**CHLRE_04g216950v5 – beta-ketoacyl-[acyl-carrier-protein] synthase III, Chlamydomonas reinhardtii**

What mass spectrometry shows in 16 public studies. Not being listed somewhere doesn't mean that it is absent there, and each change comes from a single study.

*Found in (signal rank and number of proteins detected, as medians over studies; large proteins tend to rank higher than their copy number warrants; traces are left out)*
- cultured cells; #1000 of 2800 (14 studies, middle half 840 to 1200)

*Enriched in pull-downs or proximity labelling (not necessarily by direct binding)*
- anti-HA pull-downs from Chlamydomonas reinhardtii cells; HA-tagged uL5 pull-down (chloramphenicol) vs untagged control pull-down: quantified only in uL5 chloramphenicol (n=3)
- anti-HA pull-downs from Chlamydomonas reinhardtii cells; HA-tagged uS3 pull-down (chloramphenicol) vs wild-type untagged control pull-down: quantified only in uS3 chloramphenicol (n=3)
- anti-HA pull-downs of plastid ribosomes (uL5c-HA) from Chlamydomonas reinhardtii CC-1690 cells vs anti-HA pull-downs from Chlamydomonas reinhardtii CC-1690 cells without HA-tagged protein; uL5c-HA pull-down vs untagged control, both at 25 °C: quantified only in L5-HA 25C (n=3)
- anti-HA pull-downs of plastid ribosomes (uL5c-HA) from Chlamydomonas reinhardtii CC-1690 cells vs anti-HA pull-downs from Chlamydomonas reinhardtii CC-1690 cells without HA-tagged protein; uL5c-HA pull-down vs untagged control, both after 180 min at 40 °C: quantified only in L5-HA 180 min heat (n=3)